**Serine hydroxymethyltransferase 3 (glyA3) in Pseudomonas aeruginosa**

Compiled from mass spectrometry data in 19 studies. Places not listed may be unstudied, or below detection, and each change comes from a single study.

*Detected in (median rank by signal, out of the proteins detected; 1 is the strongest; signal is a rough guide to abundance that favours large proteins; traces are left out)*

cultured cells (Pseudomonas aeruginosa with Pseudomonas phage WCHPA-P1) [#71 of 3400 (1 study)]
cultured cells (Pseudomonas aeruginosa with Pseudomonas phage phiKZ) [#100 of 3000 (2 studies, 84 to 120)]
intracellular in epithelial cells (Pseudomonas aeruginosa with Homo sapiens) [#210 of 4200 (1 study)]
cultured cells [#230 of 2300 (13 studies, middle half 150 to 330)]

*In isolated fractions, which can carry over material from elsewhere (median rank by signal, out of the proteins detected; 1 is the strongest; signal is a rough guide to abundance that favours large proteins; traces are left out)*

cultured cells, soluble fraction [#120 of 2200 (1 study)]
cultured cells, cell surface [#97 of 930 (1 study)]
cultured cells, membranes [#330 of 3600 (1 study)]
cultured cells, extracellular vesicles [#440 of 1800 (1 study)]